**Laminin subunit beta 2 (LAMB2) in Felis catus**

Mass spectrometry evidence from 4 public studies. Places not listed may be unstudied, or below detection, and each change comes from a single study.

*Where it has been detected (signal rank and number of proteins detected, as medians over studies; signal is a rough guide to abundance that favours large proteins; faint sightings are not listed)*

• connective tissue; rank 240 of 1800 (1 study)
• adipose tissue; rank 110 of 350 (1 study)
• heart; rank 150 of 530 (1 study)
• skeletal muscle; rank 340 of 2100 (1 study)
• renal medulla; rank 1600 of 2400 (1 study)

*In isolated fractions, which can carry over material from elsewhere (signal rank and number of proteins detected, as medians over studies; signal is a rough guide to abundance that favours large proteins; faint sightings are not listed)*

• kidney, amyloid fibril extract; rank 5 of 390 (1 study)